== Preprotein translocase subunit SecD (PA4718), Pseudomonas aeruginosa ==

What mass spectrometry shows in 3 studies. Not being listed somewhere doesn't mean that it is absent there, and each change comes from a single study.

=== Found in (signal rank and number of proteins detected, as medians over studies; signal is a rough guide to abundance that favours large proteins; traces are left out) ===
- cultured cells (Pseudomonas aeruginosa with Pseudomonas phage WCHPA-P1) — rank 1700 of 3400 (1 study)
- cultured cells — rank 2000 of 3300 (1 study)
- cultured cells (Pseudomonas aeruginosa with Pseudomonas phage phiKZ) — rank 2000 of 3300 (1 study)

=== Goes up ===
- Pseudomonas aeruginosa cultured in LB medium to early stationary phase | oxaborole-resistant mutant 7 vs wild type | 1.7× (n=4)
- Pseudomonas aeruginosa cultured in LB medium to early stationary phase | oxaborole-resistant mutant 11 vs wild type | 1.9× (n=4)